Chn2 Beta-chimaerin, Mus musculus [Q80XD1]

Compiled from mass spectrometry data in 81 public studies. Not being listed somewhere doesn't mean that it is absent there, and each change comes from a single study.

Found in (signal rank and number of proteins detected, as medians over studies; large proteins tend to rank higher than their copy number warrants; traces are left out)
Purkinje cells: rank 720 of 2600 (1 study)
cerebellum: rank 1200 of 4500 (10 studies, middle half 1100 to 1900)
mast cells: rank 2000 of 6600 (1 study)
splenic red pulp macrophages: rank 2000 of 6400 (1 study)
blood basophils: rank 1900 of 3700 (1 study)
nucleus accumbens: rank 2400 of 5400 (1 study)
brain: rank 2900 of 6700 (18 studies, middle half 2600 to 4300)
peritoneal macrophages: rank 3000 of 6800 (1 study)
microglia: rank 3100 of 6700 (6 studies, 1900 to 4800)
brain endothelial cells: rank 2900 of 5500 (1 study)
cultured microglia: rank 3300 of 7000 (1 study)
pancreatic cancer cells: rank 3400 of 7100 (1 study)
liver: rank 3200 of 6200 (14 studies, middle half 2900 to 4000)
thalamus: rank 3900 of 8800 (1 study)
striatum: rank 3700 of 7200 (4 studies, 2600 to 5400)
Neuro-2a cells: rank 3800 of 7200 (2 studies, 2600 to 5000)
testis: rank 4200 of 8400 (1 study)
prefrontal cortex: rank 3700 of 6200 (1 study)
spinal cord macrophages: rank 4400 of 8400 (1 study)
hippocampus: rank 4200 of 7300 (5 studies, 2700 to 5100)
NSC-34 cells: rank 3900 of 6300 (1 study)
spinal cord stem cell cultures: rank 4500 of 7700 (1 study)
forebrain: rank 4500 of 7600 (1 study)
cortical neurons: rank 5000 of 8600 (1 study)
hypothalamus: rank 4500 of 6700 (2 studies, 4300 to 4700)
cerebral cortex: rank 4800 of 7700 (2 studies, 4000 to 5700)
kidney: rank 5000 of 8200 (2 studies, 3000 to 7100)
primary neurons: rank 5700 of 9200 (1 study)

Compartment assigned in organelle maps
cytoplasm: liver

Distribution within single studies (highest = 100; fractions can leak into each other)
brain 100, liver 82, kidney 52
microglia 100, cultured microglia 75
cerebellum 100, cerebral cortex 17, hippocampus 10
brain 100, liver 45, kidney 37
cerebellum 100, septum 13, olfactory bulb 12, striatum 10, down to hippocampus 6

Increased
4 weeks vs 1 week of age [brain of C57BL/6J mice]: 1.9× (n=9)
NPLC0393 vs no NPLC0393, both with CCl4 [liver of male C57BL/6 mice]: 1.4× (n=3)
high-fat diet vs low-fat diet [liver of mice]: 1.5× (n=5)
bleomycin-induced fibrosis at day 28 vs healthy day 0 [lung tissue of mice]: 3× (n=4)
Ndufs4 knockout vs non-targeting control [allograft tumors of mouse melanoma cells grown in C57BL/6 mice]: 1.3× (n=4)
tirapazamine-resistant subline (kept in 5 µM tirapazamine) vs parental line [mouse MH22a hepatoma cells]: 2.7× (n=3)
4 weeks vs 1 week of age [spleen of C57BL/6J mice]: quantified only in 4 weeks (n=10)

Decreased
wild-type Citrobacter rodentium infection vs uninfected [intestinal epithelial cells isolated from the colon of mice]: 1.3× (n=2)
hepatocyte Tsc1 knockout with RagA GTP vs wild type [livers of adult female mice after 24 h fasting]: 1.5× (n=4)
liver-specific Lonp1 knockout vs wild type [liver of mice]: 1.6× (n=3)
Mov10l1 conditional knockout vs littermate control [testes of adult mice]: quantified only in Control (n=5)

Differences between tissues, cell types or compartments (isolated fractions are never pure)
cerebellum vs hippocampus, males [Mus musculus synaptic membranes]: quantified only in cerebellum male (n=4)
cerebellum vs frontal cortex [Mus musculus]: 13× higher (n=8)
kidney vs brain [Mus musculus]: 2× lower (n=2)
kidney vs brain [Mus musculus]: 2.8× lower (n=2)
liver vs brain [Mus musculus]: 2.2× lower (n=2)